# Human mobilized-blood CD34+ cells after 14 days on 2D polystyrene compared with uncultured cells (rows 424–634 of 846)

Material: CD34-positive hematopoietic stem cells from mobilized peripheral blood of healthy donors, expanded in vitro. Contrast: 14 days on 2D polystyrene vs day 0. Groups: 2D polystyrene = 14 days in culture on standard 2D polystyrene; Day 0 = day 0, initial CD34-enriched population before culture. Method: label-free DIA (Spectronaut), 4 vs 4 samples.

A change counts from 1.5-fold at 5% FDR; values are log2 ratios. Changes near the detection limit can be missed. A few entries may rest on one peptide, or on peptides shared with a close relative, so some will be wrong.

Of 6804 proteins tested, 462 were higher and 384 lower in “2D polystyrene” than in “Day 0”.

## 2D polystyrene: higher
  CLDND1 Claudin domain-containing protein 1 | +1.1, 4/4 agree
  TST Thiosulfate sulfurtransferase | +1.1, 4/4 agree
  MVD Diphosphomevalonate decarboxylase | +1.1, 4/4 agree
  OCC1 Overexpressed in colon carcinoma 1 protein | +1.1, 4/4 agree
  MTHFR Methylenetetrahydrofolate reductase (NADPH) | +1.1, 4/4 agree
  PTPN7 Tyrosine-protein phosphatase non-receptor type 7 | +1.1, 4/4 agree
  CD53 Leukocyte surface antigen CD53 | +1.0, 4/4 agree
  SDHD Succinate dehydrogenase [ubiquinone] cytochrome b small subunit, mitochondrial | +1.0, 4/4 agree
  PRKCD Protein kinase C delta type | +1.0, 4/4 agree
  RASSF5 Ras association domain-containing protein 5 | +1.0, 4/4 agree
  HMBS Porphobilinogen deaminase | +1.0, 4/4 agree
  CNRIP1 CB1 cannabinoid receptor-interacting protein 1 | +1.0, 4/4 agree
  PIP4P2 Type 2 phosphatidylinositol 4,5-bisphosphate 4-phosphatase | +1.0, 4/4 agree
  GSTCD Glutathione S-transferase C-terminal domain-containing protein | +1.0, 4/4 agree
  GRAP2 GRB2-related adapter protein 2 | +1.0, 4/4 agree
  DIAPH1 Protein diaphanous homolog 1 | +1.0, 4/4 agree
  MANF Mesencephalic astrocyte-derived neurotrophic factor | +1.0, 4/4 agree
  TXNIP Thioredoxin-interacting protein | +1.0, 4/4 agree
  ELMO2 Engulfment and cell motility protein 2 | +1.0, 4/4 agree
  CTSB Cathepsin B | +1.0, 4/4 agree
  SAMHD1 Deoxynucleoside triphosphate triphosphohydrolase SAMHD1 | +1.0, 4/4 agree
  BCL7A B-cell CLL/lymphoma 7 protein family member A | +1.0, 4/4 agree
  NHLRC3 NHL repeat-containing protein 3 | +1.0, 4/4 agree
  RABL2A/RABL2B Rab-like protein 2A | +1.0, 4/4 agree
  TM7SF3 Transmembrane 7 superfamily member 3 | +1.0, 4/4 agree
  RAB37 Ras-related protein Rab-37 | +1.0, 4/4 agree
  PLBD2 Putative phospholipase B-like 2 | +1.0, 4/4 agree
  ATP7A Copper-transporting ATPase 1 | +1.0, 4/4 agree
  PGM2L1 Glucose 1,6-bisphosphate synthase | +1.0, 4/4 agree
  GALM Galactose mutarotase | +1.0, 4/4 agree
  PCYT2 Ethanolamine-phosphate cytidylyltransferase | +1.0, 4/4 agree
  OXNAD1 Oxidoreductase NAD-binding domain-containing protein 1 | +1.0, 4/4 agree
  NHSL3 NHS-like protein 3 | +1.0, 4/4 agree
  TXNDC12 Thioredoxin domain-containing protein 12 | +1.0, 4/4 agree
  PRKCA Protein kinase C alpha type | +1.0, 4/4 agree
  ARSB Arylsulfatase B | +1.0, 4/4 agree
  TMEM167A Protein kish-A | +0.9, 4/4 agree
  COLGALT1 Procollagen galactosyltransferase 1 | +0.9, 4/4 agree
  SIDT2 SID1 transmembrane family member 2 | +0.9, 4/4 agree
  CYB5R4 Cytochrome b5 reductase 4 | +0.9, 4/4 agree
  ANK1 Ankyrin-1 | +0.9, 4/4 agree
  SUCLG2 Succinate--CoA ligase [GDP-forming] subunit beta, mitochondrial | +0.9, 4/4 agree
  HK2 Hexokinase-2 | +0.9, 4/4 agree
  LCP2 Lymphocyte cytosolic protein 2 | +0.9, 4/4 agree
  APBA1 Amyloid-beta A4 precursor protein-binding family A member 1 | +0.9, 4/4 agree
  LST1 Leukocyte-specific transcript 1 protein | +0.9, 4/4 agree
  RAB8B Ras-related protein Rab-8B | +0.9, 4/4 agree
  ABCD4 Lysosomal cobalamin transporter ABCD4 | +0.9, 4/4 agree
  GRN Progranulin | +0.9, 4/4 agree
  CNIH4 Protein cornichon homolog 4 | +0.9, 4/4 agree
  FYCO1 FYVE and coiled-coil domain-containing protein 1 | +0.9, 4/4 agree
  PPP3CB Serine/threonine-protein phosphatase 2B catalytic subunit beta isoform | +0.9, 4/4 agree
  ACOT11 Acyl-coenzyme A thioesterase 11 | +0.9, 4/4 agree
  RAB18 Ras-related protein Rab-18 | +0.9, 4/4 agree
  OAT Ornithine aminotransferase, mitochondrial | +0.9, 4/4 agree
  TTC9 Tetratricopeptide repeat protein 9A | +0.9, 4/4 agree
  CYP4F22 Ultra-long-chain fatty acid omega-hydroxylase | +0.9, 4/4 agree
  ELOVL7 Very long chain fatty acid elongase 7 | +0.9, 4/4 agree
  GFPT1 Glutamine--fructose-6-phosphate aminotransferase [isomerizing] 1 | +0.9, 4/4 agree
  GBE1 1,4-alpha-glucan-branching enzyme | +0.9, 4/4 agree
  PDIA4 Protein disulfide-isomerase A4 | +0.9, 4/4 agree
  SEPHS2 Selenide, water dikinase 2 | +0.9, 4/4 agree
  AIF1 Allograft inflammatory factor 1 | +0.9, 4/4 agree
  ASAP1 Arf-GAP with SH3 domain, ANK repeat and PH domain-containing protein 1 | +0.9, 4/4 agree
  CTSC Dipeptidyl peptidase 1 | +0.9, 4/4 agree
  PDXDC1 Pyridoxal-dependent decarboxylase domain-containing protein 1 | +0.9, 4/4 agree
  PIP4P1 Type 1 phosphatidylinositol 4,5-bisphosphate 4-phosphatase | +0.9, 4/4 agree
  B4GALT1 Beta-1,4-galactosyltransferase 1 | +0.9, 4/4 agree
  CIAO1 Probable cytosolic iron-sulfur protein assembly protein CIAO1 | +0.9, 4/4 agree
  ISCA1 Iron-sulfur cluster assembly 1 homolog, mitochondrial | +0.9, 4/4 agree
  GPI Glucose-6-phosphate isomerase | +0.9, 4/4 agree
  CARHSP1 Calcium-regulated heat-stable protein 1 | +0.9, 4/4 agree
  IGF2R Cation-independent mannose-6-phosphate receptor | +0.9, 4/4 agree
  ARMT1 Damage-control phosphatase ARMT1 | +0.9, 4/4 agree
  CALU Calumenin | +0.9, 4/4 agree
  GNB4 Guanine nucleotide-binding protein subunit beta-4 | +0.9, 4/4 agree
  MAPK7 Mitogen-activated protein kinase 7 | +0.9, 4/4 agree
  BLVRB Flavin reductase (NADPH) | +0.9, 4/4 agree
  TSPAN14 Tetraspanin-14 | +0.9, 4/4 agree
  ARHGAP9 Rho GTPase-activating protein 9 | +0.9, 4/4 agree
  CARD11 Caspase recruitment domain-containing protein 11 | +0.9, 4/4 agree
  PSD4 PH and SEC7 domain-containing protein 4 | +0.9, 4/4 agree
  PTGR1 Prostaglandin reductase 1 | +0.8, 4/4 agree
  PRKCB Protein kinase C beta type | +0.8, 4/4 agree
  CFL1 Cofilin-1 | +0.8, 4/4 agree
  YIPF5 Protein YIPF5 | +0.8, 4/4 agree
  DENND10 DENN domain-containing protein 10 | +0.8, 4/4 agree
  CDK5 Cyclin-dependent kinase 5 | +0.8, 4/4 agree
  ZFPM1 Zinc finger protein ZFPM1 | +0.8, 4/4 agree
  COX11 Cytochrome c oxidase assembly protein COX11, mitochondrial | +0.8, 4/4 agree
  CSRP1 Cysteine and glycine-rich protein 1 | +0.8, 4/4 agree
  PGD 6-phosphogluconate dehydrogenase, decarboxylating | +0.8, 4/4 agree
  CYFIP2 Cytoplasmic FMR1-interacting protein 2 | +0.8, 4/4 agree
  HEATR6 HEAT repeat-containing protein 6 | +0.8, 4/4 agree
  NDUFAF3 NADH dehydrogenase [ubiquinone] 1 alpha subcomplex assembly factor 3 | +0.8, 4/4 agree
  MPP7 MAGUK p55 subfamily member 7 | +0.8, 4/4 agree
  RHOG Rho-related GTP-binding protein RhoG | +0.8, 4/4 agree
  HEXA Beta-hexosaminidase subunit alpha | +0.8, 4/4 agree
  PYCR2 Pyrroline-5-carboxylate reductase 2 | +0.8, 4/4 agree
  C18orf32 UPF0729 protein C18orf32 | +0.8, 4/4 agree
  DNASE2 Deoxyribonuclease-2-alpha | +0.8, 4/4 agree
  FDXACB1 Ferredoxin-fold anticodon-binding domain-containing protein 1 | +0.8, 4/4 agree
  SWAP70 Switch-associated protein 70 | +0.8, 4/4 agree
  RAB29 Ras-related protein Rab-7L1 | +0.8, 4/4 agree
  VPS8 Vacuolar protein sorting-associated protein 8 homolog | +0.8, 4/4 agree
  GRK6 G protein-coupled receptor kinase 6 | +0.8, 4/4 agree

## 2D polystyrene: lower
  GNL2 Nucleolar GTP-binding protein 2 | -0.9, 4/4 agree
  EXOG Nuclease EXOG, mitochondrial | -0.9, 4/4 agree
  DNAJA1 DnaJ homolog subfamily A member 1 | -0.9, 4/4 agree
  DGLUCY D-glutamate cyclase, mitochondrial | -0.9, 4/4 agree
  RPF1 Ribosome production factor 1 | -0.9, 4/4 agree
  SPTAN1 Spectrin alpha chain, non-erythrocytic 1 | -0.9, 4/4 agree
  MCCC2 Methylcrotonoyl-CoA carboxylase beta chain, mitochondrial | -0.9, 4/4 agree
  BRD1 Bromodomain-containing protein 1 | -0.9, 4/4 agree
  MTA1 Metastasis-associated protein MTA1 | -0.9, 4/4 agree
  EPM2AIP1 EPM2A-interacting protein 1 | -0.9, 4/4 agree
  POLE4 DNA polymerase epsilon subunit 4 | -0.9, 4/4 agree
  RBM6 RNA-binding protein 6 | -0.9, 4/4 agree
  ZNF48 Zinc finger protein 48 | -0.8, 4/4 agree
  NOP16 Nucleolar protein 16 | -0.8, 4/4 agree
  NOP2 28S rRNA (cytosine(4447)-C(5))-methyltransferase | -0.8, 4/4 agree
  SCARB2 Lysosome membrane protein 2 | -0.8, 4/4 agree
  CUSTOS Protein CUSTOS | -0.8, 4/4 agree
  MEA1 Male-enhanced antigen 1 | -0.8, 4/4 agree
  SMIM20 Small integral membrane protein 20 | -0.8, 4/4 agree
  TAF13 Transcription initiation factor TFIID subunit 13 | -0.8, 4/4 agree
  CAPRIN1 Caprin-1 | -0.8, 4/4 agree
  MRPL21 Large ribosomal subunit protein bL21m | -0.8, 4/4 agree
  TGS1 Trimethylguanosine synthase | -0.8, 4/4 agree
  MATK Megakaryocyte-associated tyrosine-protein kinase | -0.8, 4/4 agree
  GAR1 H/ACA ribonucleoprotein complex subunit 1 | -0.8, 4/4 agree
  CLGN Calmegin | -0.8, 4/4 agree
  ZNF768 Zinc finger protein 768 | -0.8, 4/4 agree
  NOP58 Nucleolar protein 58 | -0.8, 4/4 agree
  RBFOX3/RBFOX2/RBFOX1 RNA binding protein fox-1 homolog 3 | -0.8, 3/3 agree
  SURF6 Surfeit locus protein 6 | -0.8, 4/4 agree
  HSPB1 Heat shock protein beta-1 | -0.8, 4/4 agree
  MAT2A S-adenosylmethionine synthase isoform type-2 | -0.8, 4/4 agree
  RERGL Ras-related and estrogen-regulated growth inhibitor-like protein | -0.8, 4/4 agree
  RPP40 Ribonuclease P protein subunit p40 | -0.8, 4/4 agree
  RPL8 Large ribosomal subunit protein uL2 | -0.8, 4/4 agree
  ZBTB2 Zinc finger and BTB domain-containing protein 2 | -0.8, 4/4 agree
  EIF4B Eukaryotic translation initiation factor 4B | -0.8, 4/4 agree
  COX7A2L Cytochrome c oxidase subunit 7A2-like, mitochondrial | -0.8, 4/4 agree
  CDKN2AIPNL CDKN2AIP N-terminal-like protein | -0.8, 4/4 agree
  SLC39A10 Zinc transporter ZIP10 | -0.8, 4/4 agree
  MRPL12 Large ribosomal subunit protein bL12m | -0.8, 4/4 agree
  DPPA4 Developmental pluripotency-associated protein 4 | -0.8, 4/4 agree
  FBL rRNA 2'-O-methyltransferase fibrillarin | -0.8, 4/4 agree
  NAP1L1 Nucleosome assembly protein 1-like 1 | -0.8, 4/4 agree
  C1QBP Complement component 1 Q subcomponent-binding protein, mitochondrial | -0.8, 4/4 agree
  MORF4L2 Mortality factor 4-like protein 2 | -0.8, 4/4 agree
  RRP1 Ribosomal RNA processing protein 1 homolog A | -0.8, 4/4 agree
  BRD8 Bromodomain-containing protein 8 | -0.8, 4/4 agree
  DNTTIP2 Deoxynucleotidyltransferase terminal-interacting protein 2 | -0.8, 4/4 agree
  SELENOS Selenoprotein S | -0.8, 4/4 agree
  MYB Transcriptional activator Myb | -0.8, 3/3 agree
  EBNA1BP2 Probable rRNA-processing protein EBP2 | -0.8, 4/4 agree
  TXLNG Gamma-taxilin | -0.8, 4/4 agree
  QDPR Dihydropteridine reductase | -0.8, 4/4 agree
  G3BP1 Ras GTPase-activating protein-binding protein 1 | -0.8, 4/4 agree
  DNPH1 5-hydroxymethyl-dUMP N-hydrolase | -0.8, 4/4 agree
  BRIX1 Ribosome biogenesis protein BRX1 homolog | -0.8, 4/4 agree
  HSPA8 Heat shock cognate 71 kDa protein | -0.8, 4/4 agree
  RFXAP Regulatory factor X-associated protein | -0.8, 4/4 agree
  DFFB DNA fragmentation factor subunit beta | -0.8, 4/4 agree
  ARL2BP ADP-ribosylation factor-like protein 2-binding protein | -0.8, 4/4 agree
  HMCES Abasic site processing protein HMCES | -0.8, 4/4 agree
  DIMT1 Dimethyladenosine transferase | -0.8, 4/4 agree
  DNMT3A DNA (cytosine-5)-methyltransferase 3A | -0.8, 4/4 agree
  MPHOSPH10 U3 small nucleolar ribonucleoprotein protein MPP10 | -0.8, 4/4 agree
  UTP14A U3 small nucleolar RNA-associated protein 14 homolog A | -0.8, 4/4 agree
  NOP14 Nucleolar protein 14 | -0.8, 4/4 agree
  UCHL1 Ubiquitin carboxyl-terminal hydrolase isozyme L1 | -0.8, 4/4 agree
  MCRIP1 Mapk-regulated corepressor-interacting protein 1 | -0.8, 4/4 agree
  HNRNPC Heterogeneous nuclear ribonucleoproteins C1/C2 | -0.8, 4/4 agree
  RRS1 Ribosome biogenesis regulatory protein homolog | -0.8, 4/4 agree
  CDK2AP1 Cyclin-dependent kinase 2-associated protein 1 | -0.7, 4/4 agree
  SPTBN1 Spectrin beta chain, non-erythrocytic 1 | -0.7, 4/4 agree
  NMRAL1 NmrA-like family domain-containing protein 1 | -0.7, 4/4 agree
  PSMB10 Proteasome subunit beta type-10 | -0.7, 4/4 agree
  GNL3 Guanine nucleotide-binding protein-like 3 | -0.7, 4/4 agree
  NCL Nucleolin | -0.7, 4/4 agree
  ZKSCAN1 Zinc finger protein with KRAB and SCAN domains 1 | -0.7, 4/4 agree
  TRIM24 Transcription intermediary factor 1-alpha | -0.7, 4/4 agree
  PRRC2B Protein PRRC2B | -0.7, 4/4 agree
  NEPRO Nucleolus and neural progenitor protein | -0.7, 4/4 agree
  NAA50 N-alpha-acetyltransferase 50 | -0.7, 4/4 agree
  HNRNPR Heterogeneous nuclear ribonucleoprotein R | -0.7, 4/4 agree
  DPF2 Zinc finger protein ubi-d4 | -0.7, 4/4 agree
  MFNG Beta-1,3-N-acetylglucosaminyltransferase manic fringe | -0.7, 4/4 agree
  POLR3A DNA-directed RNA polymerase III subunit RPC1 | -0.7, 4/4 agree
  PHACTR4 Phosphatase and actin regulator 4 | -0.7, 4/4 agree
  SMARCC1 SWI/SNF complex subunit SMARCC1 | -0.7, 4/4 agree
  ZNF512B Zinc finger protein 512B | -0.7, 4/4 agree
  NOL8 Nucleolar protein 8 | -0.7, 4/4 agree
  RBM4 RNA-binding protein 4 | -0.7, 4/4 agree
  DDOST Dolichyl-diphosphooligosaccharide--protein glycosyltransferase 48 kDa subunit | -0.7, 4/4 agree
  RPS23 Small ribosomal subunit protein uS12 | -0.7, 4/4 agree
  PPM1F Protein phosphatase 1F | -0.7, 4/4 agree
  JPT2 Jupiter microtubule associated homolog 2 | -0.7, 4/4 agree
  UHRF1 E3 ubiquitin-protein ligase UHRF1 | -0.7, 4/4 agree
  DMAP1 DNA methyltransferase 1-associated protein 1 | -0.7, 4/4 agree
  ATP5PF ATP synthase peripheral stalk subunit F6, mitochondrial | -0.7, 4/4 agree
  WIPI2 WD repeat domain phosphoinositide-interacting protein 2 | -0.7, 4/4 agree
  TXNDC9 Thioredoxin domain-containing protein 9 | -0.7, 4/4 agree
  PHRF1 PHD and RING finger domain-containing protein 1 | -0.7, 4/4 agree
  GTF2I General transcription factor II-I | -0.7, 4/4 agree
  UTP18 U3 small nucleolar RNA-associated protein 18 homolog | -0.7, 4/4 agree
  ATAD1 Outer mitochondrial transmembrane helix translocase | -0.7, 4/4 agree
  SNU13 NHP2-like protein 1 | -0.7, 4/4 agree